Lzts1 (Leucine zipper putative tumor suppressor 1), Rattus norvegicus

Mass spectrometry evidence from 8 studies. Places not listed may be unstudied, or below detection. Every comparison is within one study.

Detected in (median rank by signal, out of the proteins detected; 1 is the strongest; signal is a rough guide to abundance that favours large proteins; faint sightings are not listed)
- lateral septum  #1300 of 3800 (1 study)
- frontal cortex  #2100 of 6700 (1 study)
- nucleus accumbens  #2100 of 4600 (1 study)
- medial prefrontal cortex  #2200 of 4500 (1 study)
- right atrium  #2800 of 5700 (1 study)
- hippocampus  #3500 of 8000 (3 studies, 2700 to 4500)
- left atrium  #3200 of 5600 (1 study)
- left ventricle  #3100 of 5400 (1 study)

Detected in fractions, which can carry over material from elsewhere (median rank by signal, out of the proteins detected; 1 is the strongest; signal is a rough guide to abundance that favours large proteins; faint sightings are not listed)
- frontal cortex, synaptosomes  #1700 of 6700 (1 study)

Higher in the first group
- hippocampus of 8.5-month-old male rats | NHE6 knockout vs wild type | 1.4× (n=7)

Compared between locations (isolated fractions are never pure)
- Rattus norvegicus INS-1E cells | nucleus vs total lysate | 7.4× higher (n=3)